# Pseudomonas aeruginosa PA14_04010 (Transcriptional regulator)

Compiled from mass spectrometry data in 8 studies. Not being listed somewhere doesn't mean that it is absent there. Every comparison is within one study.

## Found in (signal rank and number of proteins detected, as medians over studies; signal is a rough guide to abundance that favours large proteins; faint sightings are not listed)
  pellicle biofilm [rank 430 of 1800 (1 study)]
  cultured cells [rank 510 of 2400 (7 studies, 140 to 940)]

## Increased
  6 h vs 1 h of growth — Pseudomonas aeruginosa PA14 liquid cultures — 1.7× (n=4)

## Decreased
  nutrient-replete growth vs 48 h nitrogen starvation — Pseudomonas aeruginosa UCBPP-PA14 cells in MOPS minimal medium — 4.6× (n=4)
  3 h vs 1 h of growth — Pseudomonas aeruginosa PA14 liquid cultures — 3.9× (n=4)